**Streptomyces coelicolor Transcriptional regulator (SCO4399)**

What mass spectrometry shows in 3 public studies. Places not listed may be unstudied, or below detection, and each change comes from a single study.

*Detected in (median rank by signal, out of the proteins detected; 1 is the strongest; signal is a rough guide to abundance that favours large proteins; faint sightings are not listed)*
* cultured cells [rank 770 of 1900 (3 studies, 230 to 1000)]

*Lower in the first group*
* 65 h vs 33 h after inoculation (after vs before phosphate depletion) — mycelium of Streptomyces coelicolor M1152 from batch fermentations — 1.6-fold (n=3)
* strain 2H1A vs wild type — Streptomyces coelicolor colonies grown on SFM agar — 4.3-fold (n=3)
* strain 2H1I vs wild type — Streptomyces coelicolor colonies grown on SFM agar — 12-fold (n=3)
* strain 8H1B vs wild type — Streptomyces coelicolor colonies grown on SFM agar — 2.3-fold (n=3)
* strain 9H1A vs wild type — Streptomyces coelicolor colonies grown on SFM agar — 12-fold (n=3)
* strain 9H1B vs wild type — Streptomyces coelicolor colonies grown on SFM agar — 2.8-fold (n=3)